== Escherichia coli nlpE (Lipoprotein NlpE) [P40710] ==

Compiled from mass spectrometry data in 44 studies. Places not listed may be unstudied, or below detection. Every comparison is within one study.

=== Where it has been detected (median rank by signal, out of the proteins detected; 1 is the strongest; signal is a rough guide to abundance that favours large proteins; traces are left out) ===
cultured cells — rank 1100 of 2000 (31 studies, middle half 920 to 1200)
cultured cells (Escherichia coli with Escherichia phage hildybeyeler) — rank 1300 of 2400 (1 study)
biofilm — rank 1300 of 2100 (2 studies, 1100 to 1400)
cultured cells (Escherichia coli with Escherichia virus T7) — rank 1900 of 2700 (1 study)

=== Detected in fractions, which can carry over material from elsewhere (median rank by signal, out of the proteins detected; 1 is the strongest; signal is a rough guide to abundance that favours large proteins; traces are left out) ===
cultured cells, extracellular vesicles — rank 89 of 580 (1 study)
cultured cells, outer membrane vesicles — rank 63 of 210 (1 study)
cultured cells, membrane vesicles — rank 190 of 1500 (1 study)
cultured cells, membrane vesicles, gradient fraction 10 — rank 160 of 1100 (1 study)
cultured cells, membrane vesicles, gradient fraction 8 — rank 250 of 2000 (1 study)
cultured cells, membranes — rank 310 of 1600 (2 studies, 230 to 390)
cultured cells, membrane vesicles, gradient fraction 7 — rank 340 of 2000 (1 study)
cultured cells, membrane vesicles, gradient fraction 11 — rank 340 of 1900 (1 study)
cultured cells, Tris/Triton X-100-soluble fraction — rank 240 of 820 (1 study)
cultured cells, insoluble fraction — rank 400 of 1900 (1 study)
cultured cells, membrane vesicles, gradient fraction 6 — rank 450 of 2000 (1 study)
cultured cells, membrane vesicles, gradient fraction 5 — rank 580 of 2000 (1 study)

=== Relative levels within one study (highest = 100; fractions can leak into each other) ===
fractions of cultured cells: membrane vesicles 100, membrane vesicles, gradient fraction 8 96, membrane vesicles, gradient fraction 10 90, membrane vesicles, gradient fraction 7 69, down to membrane vesicles, gradient fraction 3 13
fractions of cultured cells: Tris/Triton X-100-soluble fraction 100, Tris/SDS-soluble fraction 17

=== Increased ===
valine added vs no addition, editing-deficient IleRS with clpB deletion [Escherichia coli K-12 cells]: 1.5-fold (n=4)
periplasmic hGH production (PhoA signal peptide) vs empty vector [Escherichia coli W3110 Δrha cells carrying a rhamnose-inducible expression vector, grown in LB]: quantified only in PhoA-hGH (n=3)
sdsR deletion vs wild type [Escherichia coli K-12 MG1655 cells grown in Gutnick minimal medium and nitrogen-starved for 24 h]: 1.3-fold (n=3)

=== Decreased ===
aerobic vs anaerobic growth, wild type [Escherichia coli K-12 MG1655 cells grown in MOPS glucose minimal medium]: 1.9-fold (n=3)
90 min outgrowth vs stationary phase (0 min) [Escherichia coli K-12 cells growing in LB]: 2-fold (n=2)
lon E240K suppressor vs rnpA49 parent, both at 40 C [Escherichia coli K-12 MG1655 cultures]: 1.4-fold (n=2)
5x rnpA49 amplification vs rnpA49 parent, both at 40 C [Escherichia coli K-12 MG1655 cultures]: 1.6-fold (n=2)
0.5 mM IPTG vs no IPTG, phaB plasmid [engineered E. coli strain MX203 cultures]: 2.1-fold (n=3)

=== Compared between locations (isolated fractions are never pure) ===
Tris/Triton X-100-soluble fraction vs Tris-soluble fraction [Escherichia coli K-12 MG1655 cells grown in LB to early stationary phase]: quantified only in Triton-soluble (n=3)
Tris/SDS-soluble fraction vs Tris-soluble fraction [Escherichia coli K-12 MG1655 cells grown in LB to early stationary phase]: quantified only in SDS-soluble (n=3)
outer membrane vesicles vs parent whole bacteria [Escherichia coli cultured cells]: 62-fold higher (n=3)